# Arabidopsis thaliana PSAK – Photosystem I reaction center subunit psaK, chloroplastic [Q9SUI5]

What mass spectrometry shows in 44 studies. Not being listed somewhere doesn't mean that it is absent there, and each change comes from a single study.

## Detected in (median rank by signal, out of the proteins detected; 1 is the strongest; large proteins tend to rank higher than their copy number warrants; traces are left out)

- rosette; #62 of 2700 (4 studies, 54 to 470)
- shoot; #150 of 4400 (5 studies, 25 to 1600)
- seedling; #270 of 4300 (11 studies, middle half 140 to 420)
- seedling (Arabidopsis thaliana with Actinacidiphila bryophytorum); #250 of 2400 (1 study)
- seedling (Arabidopsis thaliana with Actinacidiphila cocklensis); #260 of 2400 (1 study)
- leaf; #400 of 2500 (9 studies, middle half 140 to 1100)
- whole plant; #1100 of 7700 (2 studies, 74 to 2100)
- phyllosphere (Methylobacterium extorquens with Arabidopsis thaliana); #1300 of 2200 (1 study)
- leaf epidermis (Arabidopsis thaliana with Fusarium graminearum); #1800 of 3600 (1 study)
- seed; #2800 of 7800 (1 study)
- leaf epidermis; #2300 of 3700 (1 study)

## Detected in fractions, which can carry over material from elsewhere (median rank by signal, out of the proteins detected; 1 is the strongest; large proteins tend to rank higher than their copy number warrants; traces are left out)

- shoot, thylakoids; #35 of 2600 (1 study)
- leaf, thylakoid membranes; #44 of 1100 (3 studies, 44 to 59)
- leaf nuclei, nuclear extract; #180 of 1600 (1 study)

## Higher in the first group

- whole seedlings of Arabidopsis thaliana Col-0 grown 3 days in the dark | 48 h white light vs 0 h (etiolated) | 4.7-fold (n=3)
- whole seedlings of Arabidopsis thaliana Col-0 grown 3 days in the dark | 72 h white light vs 0 h (etiolated) | 8.6-fold (n=3)

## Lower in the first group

- rosette leaves of hydroponically grown Arabidopsis thaliana Col-0 plants | simultaneous copper and iron deficiency vs control | quantified only in control (n=4)
- leaves of 28-day-old Arabidopsis thaliana plants | pNHP1 line vs wild type | 1.7-fold (n=3)
- seedlings of Arabidopsis thaliana Col-0 | gun1-101 clpc1 double mutant (20 days) vs wild type (11 days) | 4.4-fold (n=3)
- seedlings of Arabidopsis thaliana Col-0 | 150 mM NaCl for 2 days vs untreated, in Col-0 | 1.9-fold (n=3)
- Arabidopsis thaliana Col-0 plants | carbon starvation vs control with carbon | 1.7-fold (n=4)
- Arabidopsis thaliana Col-0 plants | nitrogen starvation vs control with nitrogen | 17-fold (n=4)
- Arabidopsis thaliana plants | nitrogen starvation vs control with nitrogen, in atg5 knockout | 1.7-fold (n=4)
- Arabidopsis thaliana plants | carbon starvation vs control with carbon, in atg7 knockout | 2.2-fold (n=4); this study has 2 more such comparisons

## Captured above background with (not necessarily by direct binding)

- anti-GFP pull-downs from nuclei-enriched leaf fractions of Arabidopsis thaliana plants infiltrated with Pseudomonas syringae pv. tomato DC3000 avrRps4 | EDS1-YFP pull-down vs TRB1-GFP pull-down | 2.5-fold (n=4)
- GFP-trap pull-downs from rosette leaves of Arabidopsis thaliana 6 h after Pf0-1 avrRps4 infiltration | YFP-PAD4 pull-down vs YFP alone | 13-fold (n=4)
- GFP-trap pull-downs from rosette leaves of Arabidopsis thaliana 6 h after Pf0-1 avrRps4 infiltration | SAG101-YFP pull-down vs YFP alone | 15-fold (n=4)
- anti-GFP pull-downs from leaves of adult Arabidopsis thaliana plants inoculated with Pseudomonas syringae pv. tomato DC3000 hrcC- | YFP-RH3 pull-down vs untransformed control, Pst DC3000 hrcC- inoculated | quantified only in RH3 hrcC- (n=3)
- anti-GFP pull-downs from leaves of adult Arabidopsis thaliana plants inoculated with Pseudomonas syringae pv. tomato DC3000 (HopZ1a) | YFP-RH3 pull-down vs untransformed control, Pst DC3000 (HopZ1a) inoculated | quantified only in RH3 HopZ1a (n=3)
- anti-GFP pull-downs from three-week-old Arabidopsis thaliana plants | SWP73B-YFP pull-down vs YFP-only control | 2.2-fold (n=6)
- anti-GFP pull-downs from three-week-old Arabidopsis thaliana plants | SWP73A-YFP pull-down vs YFP-only control | 2.1-fold (n=6)
- miniTurbo proximity-labelling pull-downs from Arabidopsis thaliana seedlings | NRL5-miniTurbo pull-down vs promoter-only YFP-miniTurbo, both under low water potential | 2.1-fold (n=4)